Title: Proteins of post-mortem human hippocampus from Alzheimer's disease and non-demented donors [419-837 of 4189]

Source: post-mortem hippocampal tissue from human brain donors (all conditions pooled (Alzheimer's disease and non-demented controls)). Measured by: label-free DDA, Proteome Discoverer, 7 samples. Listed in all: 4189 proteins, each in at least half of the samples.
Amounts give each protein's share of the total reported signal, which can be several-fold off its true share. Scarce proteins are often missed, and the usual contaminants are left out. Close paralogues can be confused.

Rank	Gene name	Protein	Share (%)
419	AHCY	Adenosylhomocysteinase	0.032
420	LAP3	Cytosol aminopeptidase	0.032
421	CCT7	T-complex protein 1 subunit eta	0.032
422	MAPRE2	Microtubule-associated protein RP/EB family member 2	0.032
423	ATP6V0D1	V-type proton ATPase subunit d 1	0.032
424	A2M	Alpha-2-macroglobulin	0.032
425	PCBP1	Poly(rC)-binding protein 1	0.031
426	ATP2A2	Sarcoplasmic/endoplasmic reticulum calcium ATPase 2	0.031
427	FABP7	Fatty acid-binding protein, brain	0.031
428	L1CAM	Neural cell adhesion molecule L1	0.031
429	HMGB1	High mobility group protein B1	0.031
430	OMG	Oligodendrocyte-myelin glycoprotein	0.031
431	AKR1B1	Aldo-keto reductase family 1 member B1	0.031
432	ANXA1	Annexin A1	0.031
433	NDUFA2	NADH dehydrogenase [ubiquinone] 1 alpha subcomplex subunit 2	0.031
434	DLAT	Dihydrolipoyllysine-residue acetyltransferase component of pyruvate dehydrogenase complex, mitochondrial	0.031
435	CYFIP2	Cytoplasmic FMR1-interacting protein 2	0.03
436	CLTA	Clathrin light chain A	0.03
437	PDCD6IP	Programmed cell death 6-interacting protein	0.03
438	NDUFS6	NADH dehydrogenase [ubiquinone] iron-sulfur protein 6, mitochondrial	0.03
439	DYNLL2	Dynein light chain 2, cytoplasmic	0.03
440	CNRIP1	CB1 cannabinoid receptor-interacting protein 1	0.03
441	ATP2B2	Plasma membrane calcium-transporting ATPase 2	0.03
442	CEP170B	Centrosomal protein of 170 kDa protein B	0.03
443	DCLK1	Serine/threonine-protein kinase DCLK1	0.03
444	DNAJC6	Auxilin	0.03
445	CTNND2	Catenin delta-2	0.03
446	UBE2N	Ubiquitin-conjugating enzyme E2 N	0.03
447	CCT2	T-complex protein 1 subunit beta	0.03
448	FBXO2	F-box only protein 2	0.029
449	CCT5	T-complex protein 1 subunit epsilon	0.029
450	RAB1B	Ras-related protein Rab-1B	0.029
451	CCDC50	Coiled-coil domain-containing protein 50	0.029
452	ERMN	Ermin	0.029
453	NDUFV2	NADH dehydrogenase [ubiquinone] flavoprotein 2, mitochondrial	0.029
454	GPRIN1	G protein-regulated inducer of neurite outgrowth 1	0.029
455	SUCLG1	Succinate--CoA ligase [ADP/GDP-forming] subunit alpha, mitochondrial	0.029
456	NEGR1	Neuronal growth regulator 1	0.029
457	DLST	Dihydrolipoyllysine-residue succinyltransferase component of 2-oxoglutarate dehydrogenase complex, mitochondrial	0.029
458	VCL	Vinculin	0.029
459	RIDA	2-iminobutanoate/2-iminopropanoate deaminase	0.029
460	MAP1LC3A	Microtubule-associated protein 1 light chain 3 alpha	0.028
461	MAPRE3	Microtubule-associated protein RP/EB family member 3	0.028
462	CAP2	Adenylyl cyclase-associated protein 2	0.028
463	OXR1	Oxidation resistance protein 1	0.028
464	LAMB2	Laminin subunit beta-2	0.028
465	MT-CO2	Cytochrome c oxidase subunit 2	0.028
466	BAG6	Large proline-rich protein BAG6	0.028
467	LASP1	LIM and SH3 domain protein 1	0.028
468	RAB14	Ras-related protein Rab-14	0.028
469	EEF1G	Elongation factor 1-gamma	0.028
470	COL4A2	Collagen alpha-2(IV) chain	0.028
471	DECR1	2,4-dienoyl-CoA reductase [(3E)-enoyl-CoA-producing], mitochondrial	0.028
472	DPYSL4	Dihydropyrimidinase-related protein 4	0.028
473	SERPINA1	Alpha-1-antitrypsin	0.028
474	PFN1	Profilin-1	0.028
475	GLOD4	Glyoxalase domain-containing protein 4	0.028
476	AGRN	Agrin	0.028
477	PDXK	Pyridoxal kinase	0.027
478	PGM1	Phosphoglucomutase-1	0.027
479	TUBB2B	Tubulin beta-2B chain	0.027
480	SH3GLB2	Endophilin-B2	0.027
481	NCAM2	Neural cell adhesion molecule 2	0.027
482	TRIM2	Tripartite motif-containing protein 2	0.027
483	DBNL	Drebrin-like protein	0.027
484	GSTO1	Glutathione S-transferase omega-1	0.027
485	FABP3	Fatty acid-binding protein, heart	0.027
486	NECAP1	Adaptin ear-binding coat-associated protein 1	0.027
487	HSPA4L	Heat shock 70 kDa protein 4L	0.027
488	TPM4	Tropomyosin alpha-4 chain	0.027
489	ATP5PB	ATP synthase peripheral stalk subunit b, mitochondrial	0.027
490	AKR1A1	Aldo-keto reductase family 1 member A1	0.026
491	PRRT2	Proline-rich transmembrane protein 2	0.026
492	DMTN	Dematin	0.026
493	APOE	Apolipoprotein E	0.026
494	CTNNA2	Catenin alpha-2	0.026
495	PRRC2A	Protein PRRC2A	0.026
496	PLCB1	1-phosphatidylinositol 4,5-bisphosphate phosphodiesterase beta-1	0.026
497	EZR	Ezrin	0.025
498	PC	Pyruvate carboxylase, mitochondrial	0.025
499	MYL6B	Myosin light chain 6B	0.025
500	RAB7A	Ras-related protein Rab-7a	0.025
501	FHL1	Four and a half LIM domains protein 1	0.025
502	GDAP1	Ganglioside-induced differentiation-associated protein 1	0.025
503	PFKL	ATP-dependent 6-phosphofructokinase, liver type	0.025
504	ATP6V1H	V-type proton ATPase subunit H	0.025
505	PIP4K2A	Phosphatidylinositol 5-phosphate 4-kinase type-2 alpha	0.025
506	VAPA	Vesicle-associated membrane protein-associated protein A	0.025
507	PRKAR2B	cAMP-dependent protein kinase type II-beta regulatory subunit	0.025
508	PIN1	Peptidyl-prolyl cis-trans isomerase NIMA-interacting 1	0.025
509	NDUFA7	NADH dehydrogenase [ubiquinone] 1 alpha subcomplex subunit 7	0.025
510	GANAB	Neutral alpha-glucosidase AB	0.024
511	ATP5ME	ATP synthase F(0) complex subunit e, mitochondrial	0.024
512	RAP1B	Ras-related protein Rap-1b	0.024
513	LMNB2	Lamin-B2	0.024
514	UQCRFS1	Cytochrome b-c1 complex subunit Rieske, mitochondrial	0.024
515	SRCIN1	SRC kinase signaling inhibitor 1	0.024
516	CAPS	Calcyphosin	0.024
517	TPD52	Tumor protein D52	0.024
518	ATP6V1C1	V-type proton ATPase subunit C 1	0.024
519	PRKCB	Protein kinase C beta type	0.024
520	TPP1	Tripeptidyl-peptidase 1	0.024
521	NSFL1C	NSFL1 cofactor p47	0.024
522	FKBP1A	Peptidyl-prolyl cis-trans isomerase FKBP1A	0.024
523	GNAS	Guanine nucleotide-binding protein G(s) subunit alpha isoforms XLas	0.024
524	KPNB1	Importin subunit beta-1	0.024
525	DPP6	A-type potassium channel modulatory protein DPP6	0.023
526	IGKC	Immunoglobulin kappa constant	0.023
527	NDUFS2	NADH dehydrogenase [ubiquinone] iron-sulfur protein 2, mitochondrial	0.023
528	MACF1	Microtubule-actin cross-linking factor 1, isoforms 1/2/3/4/5	0.023
529	MTCH2	Mitochondrial carrier homolog 2	0.023
530	CHL1	Neural cell adhesion molecule L1-like protein	0.023
531	COL1A2	Collagen alpha-2(I) chain	0.023
532	ACTR2	Actin-related protein 2	0.023
533	CD59	CD59 glycoprotein	0.023
534	PURA	Transcriptional activator protein Pur-alpha	0.023
535	CADPS	Calcium-dependent secretion activator 1	0.023
536	PHF24	PHD finger protein 24	0.023
537	NDUFS3	NADH dehydrogenase [ubiquinone] iron-sulfur protein 3, mitochondrial	0.023
538	PEA15	Astrocytic phosphoprotein PEA-15	0.022
539	IMPA1	Inositol monophosphatase 1	0.022
540	CADM4	Cell adhesion molecule 4	0.022
541	PADI2	Protein-arginine deiminase type-2	0.022
542	SEPTIN4	Septin-4	0.022
543	NTM	Neurotrimin	0.022
544	BAIAP2	BAR/IMD domain-containing adapter protein 2	0.022
545	NIPSNAP1	Protein NipSnap homolog 1	0.022
546	PDXP	Chronophin	0.022
547	CASKIN1	Caskin-1	0.022
548	NDUFA4	Cytochrome c oxidase subunit NDUFA4	0.022
549	ABI1	Abl interactor 1	0.022
550	PBXIP1	Pre-B-cell leukemia transcription factor-interacting protein 1	0.022
551	CKAP5	Cytoskeleton-associated protein 5	0.022
552	FGG	Fibrinogen gamma chain	0.022
553	TBCA	Tubulin-specific chaperone A	0.022
554	C3	Complement C3	0.022
555	NDUFA10	NADH dehydrogenase [ubiquinone] 1 alpha subcomplex subunit 10, mitochondrial	0.022
556	SGIP1	SH3-containing GRB2-like protein 3-interacting protein 1	0.021
557	ETFA	Electron transfer flavoprotein subunit alpha, mitochondrial	0.021
558	PNPO	Pyridoxine-5'-phosphate oxidase	0.021
559	NDUFB4	NADH dehydrogenase [ubiquinone] 1 beta subcomplex subunit 4	0.021
560	CORO1C	Coronin-1C	0.021
561	IDH3B	Isocitrate dehydrogenase [NAD] subunit beta, mitochondrial	0.021
562	NCKAP1	Nck-associated protein 1	0.021
563	FLOT1	Flotillin-1	0.021
564	SRC	Proto-oncogene tyrosine-protein kinase Src	0.021
565	HNRNPC	Heterogeneous nuclear ribonucleoproteins C1/C2	0.021
566	AAK1	AP2-associated protein kinase 1	0.021
567	NDRG4	Protein NDRG4	0.021
568	VAPB	Vesicle-associated membrane protein-associated protein B/C	0.021
569	NDRG1	Protein NDRG1	0.021
570	PCDH1	Protocadherin-1	0.021
571	SYN3	Synapsin-3	0.021
572	ACLY	ATP-citrate synthase	0.021
573	CALM3	Calmodulin-3	0.021
574	PYGM	Glycogen phosphorylase, muscle form	0.02
575	LAMA5	Laminin subunit alpha-5	0.02
576	SLC8A2	Sodium/calcium exchanger 2	0.02
577	KIF5C	Kinesin heavy chain isoform 5C	0.02
578	APMAP	Adipocyte plasma membrane-associated protein	0.02
579	CTTN	Src substrate cortactin	0.02
580	COL6A3	Collagen alpha-3(VI) chain	0.02
581	GNAQ	Guanine nucleotide-binding protein G(q) subunit alpha	0.02
582	NDUFA9	NADH dehydrogenase [ubiquinone] 1 alpha subcomplex subunit 9, mitochondrial	0.02
583	SLC25A4	ADP/ATP translocase 1	0.02
584	UBE2V2	Ubiquitin-conjugating enzyme E2 variant 2	0.02
585	CHCHD3	MICOS complex subunit MIC19	0.02
586	CAMK2D	Calcium/calmodulin-dependent protein kinase type II subunit delta	0.02
587	PLEKHB1	Pleckstrin homology domain-containing family B member 1	0.019
588	CLASP2	CLIP-associating protein 2	0.019
589	PRKACA	cAMP-dependent protein kinase catalytic subunit alpha	0.019
590	ACAT2	Acetyl-CoA acetyltransferase, cytosolic	0.019
591	RUFY3	Protein RUFY3	0.019
592	RPH3A	Rabphilin-3A	0.019
593	ATP6V1D	V-type proton ATPase subunit D	0.019
594	RPSA	Small ribosomal subunit protein uS2	0.019
595	SRGAP3	SLIT-ROBO Rho GTPase-activating protein 3	0.019
596	SNTA1	Alpha-1-syntrophin	0.019
597	ATIC	Bifunctional purine biosynthesis protein ATIC	0.019
598	PGLS	6-phosphogluconolactonase	0.019
599	ALAD	Delta-aminolevulinic acid dehydratase	0.019
600	PAFAH1B1	Platelet-activating factor acetylhydrolase IB subunit beta	0.019
601	SLC44A1	Choline transporter-like protein 1	0.019
602	RALA	Ras-related protein Ral-A	0.019
603	SEC14L2	SEC14-like protein 2	0.019
604	ABHD10	Palmitoyl-protein thioesterase ABHD10, mitochondrial	0.019
605	RAP1GDS1	Rap1 GTPase-GDP dissociation stimulator 1	0.019
606	NCL	Nucleolin	0.018
607	CD81	CD81 antigen	0.018
608	MYO18A	Unconventional myosin-XVIIIa	0.018
609	SHANK3	SH3 and multiple ankyrin repeat domains protein 3	0.018
610	HPRT1	Hypoxanthine-guanine phosphoribosyltransferase	0.018
611	RHOB	Rho-related GTP-binding protein RhoB	0.018
612	HPCA	Neuron-specific calcium-binding protein hippocalcin	0.018
613	ATP8A1	Phospholipid-transporting ATPase IA	0.018
614	UGP2	UTP--glucose-1-phosphate uridylyltransferase	0.018
615	CD44	CD44 antigen	0.018
616	HNRNPA3	Heterogeneous nuclear ribonucleoprotein A3	0.018
617	PRKCSH	Glucosidase 2 subunit beta	0.018
618	HAGH	Hydroxyacylglutathione hydrolase, mitochondrial	0.018
619	CAPZA2	F-actin-capping protein subunit alpha-2	0.018
620	PHYHIPL	Phytanoyl-CoA hydroxylase-interacting protein-like	0.018
621	RPL7	Large ribosomal subunit protein uL30	0.018
622	DMXL2	DmX-like protein 2	0.018
623	LAMC1	Laminin subunit gamma-1	0.018
624	P4HB	Protein disulfide-isomerase	0.018
625	GSR	Glutathione reductase, mitochondrial	0.018
626	IQSEC1	IQ motif and SEC7 domain-containing protein 1	0.018
627	AK4	Adenylate kinase 4, mitochondrial	0.018
628	ATP5MG	ATP synthase F(0) complex subunit g, mitochondrial	0.018
629	EIF4H	Eukaryotic translation initiation factor 4H	0.018
630	FARSB	Phenylalanine--tRNA ligase beta subunit	0.018
631	LRP1	Prolow-density lipoprotein receptor-related protein 1	0.018
632	NDUFB9	NADH dehydrogenase [ubiquinone] 1 beta subcomplex subunit 9	0.017
633	DNM3	Dynamin-3	0.017
634	HNRNPD	Heterogeneous nuclear ribonucleoprotein D0	0.017
635	CYB5R3	NADH-cytochrome b5 reductase 3	0.017
636	COL1A1	Collagen alpha-1(I) chain	0.017
637	NAPA	Alpha-soluble NSF attachment protein	0.017
638	HEBP1	Heme-binding protein 1	0.017
639	DSTN	Destrin	0.017
640	ACAA2	3-ketoacyl-CoA thiolase, mitochondrial	0.017
641	LLGL1	Lethal(2) giant larvae protein homolog 1	0.017
642	NIPSNAP2	Protein NipSnap homolog 2	0.017
643	PABPC1	Polyadenylate-binding protein 1	0.017
644	ROCK2	Rho-associated protein kinase 2	0.017
645	KHSRP	Far upstream element-binding protein 2	0.017
646	NIT2	Omega-amidase NIT2	0.017
647	ADH5	Alcohol dehydrogenase class-3	0.017
648	PGM2L1	Glucose 1,6-bisphosphate synthase	0.017
649	SKP1	S-phase kinase-associated protein 1	0.017
650	DYNC1LI2	Cytoplasmic dynein 1 light intermediate chain 2	0.017
651	GIT1	ARF GTPase-activating protein GIT1	0.017
652	DLG2	Disks large homolog 2	0.017
653	ABLIM1	Actin-binding LIM protein 1	0.017
654	PSME1	Proteasome activator complex subunit 1	0.017
655	KIAA0513	Uncharacterized protein KIAA0513	0.016
656	MATR3	Matrin-3	0.016
657	LETM1	Mitochondrial proton/calcium exchanger protein	0.016
658	SYNGR1	Synaptogyrin-1	0.016
659	REEP5	Receptor expression-enhancing protein 5	0.016
660	SCCPDH	Saccharopine dehydrogenase-like oxidoreductase	0.016
661	MINK1	Misshapen-like kinase 1	0.016
662	SYNPR	Synaptoporin	0.016
663	LRRC47	Leucine-rich repeat-containing protein 47	0.016
664	MLC1	Membrane protein MLC1	0.016
665	MT3	Metallothionein-3	0.016
666	VPS35	Vacuolar protein sorting-associated protein 35	0.016
667	PCDH7	Protocadherin-7	0.016
668	NEDD8	Ubiquitin-like protein NEDD8	0.016
669	PPFIA3	Liprin-alpha-3	0.016
670	OTUB1	Ubiquitin thioesterase OTUB1	0.016
671	DGKB	Diacylglycerol kinase beta	0.016
672	IDH3G	Isocitrate dehydrogenase [NAD] subunit gamma, mitochondrial	0.016
673	PPP3CB	Serine/threonine-protein phosphatase 2B catalytic subunit beta isoform	0.016
674	C4A	Complement C4-A	0.016
675	MGST3	Glutathione S-transferase 3, mitochondrial	0.016
676	RPL7A	Large ribosomal subunit protein eL8	0.016
677	ARPC1A	Actin-related protein 2/3 complex subunit 1A	0.016
678	DYNC1I1	Cytoplasmic dynein 1 intermediate chain 1	0.016
679	LRPPRC	Leucine-rich PPR motif-containing protein, mitochondrial	0.016
680	RTCB	RNA-splicing ligase RtcB homolog	0.016
681	CADM1	Cell adhesion molecule 1	0.016
682	TMEM30A	Cell cycle control protein 50A	0.015
683	DKK3	Dickkopf-related protein 3	0.015
684	FLNC	Filamin-C	0.015
685	PPA1	Inorganic pyrophosphatase	0.015
686	LIN7A	Protein lin-7 homolog A	0.015
687	CTSB	Cathepsin B	0.015
688	PTK2B	Protein-tyrosine kinase 2-beta	0.015
689	ENDOD1	Endonuclease domain-containing 1 protein	0.015
690	ARPC4	Actin-related protein 2/3 complex subunit 4	0.015
691	ILF3	Interleukin enhancer-binding factor 3	0.015
692	OLA1	Obg-like ATPase 1	0.015
693	COX6A1	Cytochrome c oxidase subunit 6A1, mitochondrial	0.015
694	PAICS	Bifunctional phosphoribosylaminoimidazole carboxylase/phosphoribosylaminoimidazole succinocarboxamide synthetase	0.015
695	HUWE1	E3 ubiquitin-protein ligase HUWE1	0.015
696	CLIP2	CAP-Gly domain-containing linker protein 2	0.015
697	EFHD2	EF-hand domain-containing protein D2	0.015
698	NDUFB10	NADH dehydrogenase [ubiquinone] 1 beta subcomplex subunit 10	0.015
699	RPL6	Large ribosomal subunit protein eL6	0.015
700	GNAI1	Guanine nucleotide-binding protein G(i) subunit alpha-1	0.015
701	PPT1	Palmitoyl-protein thioesterase 1	0.015
702	PSMA1	Proteasome subunit alpha type-1	0.015
703	DDAH2	Putative hydrolase DDAH2	0.015
704	ALCAM	CD166 antigen	0.015
705	SFPQ	Splicing factor, proline- and glutamine-rich	0.015
706	MACROH2A1	Core histone macro-H2A.1	0.015
707	AHNAK2	Protein AHNAK2	0.015
708	RAB5C	Ras-related protein Rab-5C	0.015
709	EPHX1	Epoxide hydrolase 1	0.015
710	CLIC4	Chloride intracellular channel protein 4	0.015
711	GRB2	Growth factor receptor-bound protein 2	0.015
712	MAPRE1	Microtubule-associated protein RP/EB family member 1	0.015
713	NPTX1	Neuronal pentraxin-1	0.015
714	CDC37	Hsp90 co-chaperone Cdc37	0.015
715	HRAS	GTPase HRas	0.015
716	RAB11A	Ras-related protein Rab-11A	0.015
717	RAB18	Ras-related protein Rab-18	0.015
718	NPM1	Nucleophosmin	0.015
719	ATL1	Atlastin-1	0.015
720	CST3	Cystatin-C	0.015
721	HAPLN1	Hyaluronan and proteoglycan link protein 1	0.014
722	FKBP4	Peptidyl-prolyl cis-trans isomerase FKBP4	0.014
723	CPE	Carboxypeptidase E	0.014
724	EPRS1	Bifunctional glutamate/proline--tRNA ligase	0.014
725	FN3K	Fructosamine-3-kinase	0.014
726	NAP1L4	Nucleosome assembly protein 1-like 4	0.014
727	H2BC21	Histone H2B type 2-E	0.014
728	FKBP3	Peptidyl-prolyl cis-trans isomerase FKBP3	0.014
729	PHYHIP	Phytanoyl-CoA hydroxylase-interacting protein	0.014
730	ANXA7	Annexin A7	0.014
731	SLC25A11	Mitochondrial 2-oxoglutarate/malate carrier protein	0.014
732	NDUFA8	NADH dehydrogenase [ubiquinone] 1 alpha subcomplex subunit 8	0.014
733	USP14	Ubiquitin carboxyl-terminal hydrolase 14	0.014
734	SV2B	Synaptic vesicle glycoprotein 2B	0.014
735	PI4KA	Phosphatidylinositol 4-kinase alpha	0.014
736	MYH11	Myosin-11	0.014
737	CAPG	Macrophage-capping protein	0.014
738	WASF1	Actin-binding protein WASF1	0.014
739	SLC25A5	ADP/ATP translocase 2	0.014
740	MYH14	Myosin-14	0.014
741	KIF21A	Kinesin-like protein KIF21A	0.014
742	TBCB	Tubulin-folding cofactor B	0.014
743	BAG3	BAG family molecular chaperone regulator 3	0.014
744	CRACDL	CRACD-like protein	0.014
745	AK5	Adenylate kinase isoenzyme 5	0.014
746	ALDH1A1	Aldehyde dehydrogenase 1A1	0.014
747	HP1BP3	Heterochromatin protein 1-binding protein 3	0.014
748	PTGDS	Prostaglandin-H2 D-isomerase	0.014
749	WARS1	Tryptophan--tRNA ligase, cytoplasmic	0.014
750	ACOT1	Acyl-coenzyme A thioesterase 1	0.014
751	GMFB	Glia maturation factor beta	0.014
752	CYRIB	CYFIP-related Rac1 interactor B	0.014
753	RPL4	Large ribosomal subunit protein uL4	0.014
754	HYOU1	Hypoxia up-regulated protein 1	0.014
755	HSD17B10	3-hydroxyacyl-CoA dehydrogenase type-2	0.014
756	SORBS1	Sorbin and SH3 domain-containing protein 1	0.014
757	HNRNPA1	Heterogeneous nuclear ribonucleoprotein A1	0.014
758	ASRGL1	Isoaspartyl peptidase/L-asparaginase	0.014
759	GNL1	Guanine nucleotide-binding protein-like 1	0.014
760	SYNGR3	Synaptogyrin-3	0.013
761	WDR7	WD repeat-containing protein 7	0.013
762	PLIN3	Perilipin-3	0.013
763	NDUFA13	NADH dehydrogenase [ubiquinone] 1 alpha subcomplex subunit 13	0.013
764	FLNB	Filamin-B	0.013
765	RAB2A	Ras-related protein Rab-2A	0.013
766	HNRNPM	Heterogeneous nuclear ribonucleoprotein M	0.013
767	RPS3	Small ribosomal subunit protein uS3	0.013
768	RHOG	Rho-related GTP-binding protein RhoG	0.013
769	HNRNPR	Heterogeneous nuclear ribonucleoprotein R	0.013
770	RDX	Radixin	0.013
771	SLC4A4	Electrogenic sodium bicarbonate cotransporter 1	0.013
772	RPS19	Small ribosomal subunit protein eS19	0.013
773	CDH2	Cadherin-2	0.013
774	PPP2CB	Serine/threonine-protein phosphatase 2A catalytic subunit beta isoform	0.013
775	COL4A1	Collagen alpha-1(IV) chain	0.013
776	PSMD2	26S proteasome non-ATPase regulatory subunit 2	0.013
777	GARS1	Glycine--tRNA ligase	0.013
778	LTA4H	Leukotriene A-4 hydrolase	0.013
779	APOA1	Apolipoprotein A-I	0.013
780	NDUFA12	NADH dehydrogenase [ubiquinone] 1 alpha subcomplex subunit 12	0.013
781	SDHB	Succinate dehydrogenase [ubiquinone] iron-sulfur subunit, mitochondrial	0.013
782	ENPP6	Glycerophosphocholine cholinephosphodiesterase ENPP6	0.013
783	MTX1	Metaxin-1	0.013
784	NEBL	Nebulette	0.013
785	PDIA6	Protein disulfide-isomerase A6	0.013
786	SHTN1	Shootin-1	0.013
787	PTPN11	Tyrosine-protein phosphatase non-receptor type 11	0.013
788	PPP1R7	Protein phosphatase 1 regulatory subunit 7	0.013
789	ACYP2	Acylphosphatase-2	0.013
790	RPS3A	Small ribosomal subunit protein eS1	0.013
791	ANXA11	Annexin A11	0.013
792	XRCC6	X-ray repair cross-complementing protein 6	0.013
793	CHCHD6	MICOS complex subunit MIC25	0.013
794	AK3	GTP:AMP phosphotransferase AK3, mitochondrial	0.012
795	OPALIN	Opalin	0.012
796	H3-7	Histone H3-7	0.012
797	CFL2	Cofilin-2	0.012
798	AP3B2	AP-3 complex subunit beta-2	0.012
799	WASL	Actin nucleation-promoting factor WASL	0.012
800	CDC42EP4	Cdc42 effector protein 4	0.012
801	SUMO2	Small ubiquitin-related modifier 2	0.012
802	CAPN1	Calpain-1 catalytic subunit	0.012
803	MAP6D1	MAP6 domain-containing protein 1	0.012
804	GSTM1	Glutathione S-transferase Mu 1	0.012
805	SLC44A2	Choline transporter-like protein 2	0.012
806	SLC6A1	Sodium- and chloride-dependent GABA transporter 1	0.012
807	ME3	NADP-dependent malic enzyme, mitochondrial	0.012
808	TJP2	Tight junction protein 2	0.012
809	BLVRB	Flavin reductase (NADPH)	0.012
810	RPS8	Small ribosomal subunit protein eS8	0.012
811	ARHGAP1	Rho GTPase-activating protein 1	0.012
812	FLOT2	Flotillin-2	0.012
813	SBF1	Myotubularin-related protein 5	0.012
814	CDK5	Cyclin-dependent kinase 5	0.012
815	FAM162A	Protein FAM162A	0.012
816	SEPTIN6	Septin-6	0.012
817	DDX1	ATP-dependent RNA helicase DDX1	0.012
818	PITHD1	PITH domain-containing protein 1	0.012
819	GSS	Glutathione synthetase	0.012
820	CRYZ	Quinone oxidoreductase	0.012
821	LHPP	Phospholysine phosphohistidine inorganic pyrophosphate phosphatase	0.012
822	MARCKSL1	MARCKS-related protein	0.012
823	ENSA	Alpha-endosulfine	0.012
824	GNA13	Guanine nucleotide-binding protein subunit alpha-13	0.012
825	PRKAR1A	cAMP-dependent protein kinase type I-alpha regulatory subunit	0.012
826	UQCRQ	Cytochrome b-c1 complex subunit 8	0.012
827	RPS17	Small ribosomal subunit protein eS17	0.012
828	DCLK2	Serine/threonine-protein kinase DCLK2	0.012
829	CAMK2G	Calcium/calmodulin-dependent protein kinase type II subunit gamma	0.012
830	CMPK1	UMP-CMP kinase	0.012
831	PCCA	Propionyl-CoA carboxylase alpha chain, mitochondrial	0.012
832	TJP1	Tight junction protein 1	0.012
833	PSMC2	26S proteasome regulatory subunit 7	0.012
834	NDRG3	Protein NDRG3	0.012
835	AP3D1	AP-3 complex subunit delta-1	0.012
836	FMNL2	Formin-like protein 2	0.012
837	PAFAH1B3	Platelet-activating factor acetylhydrolase IB subunit alpha1	0.012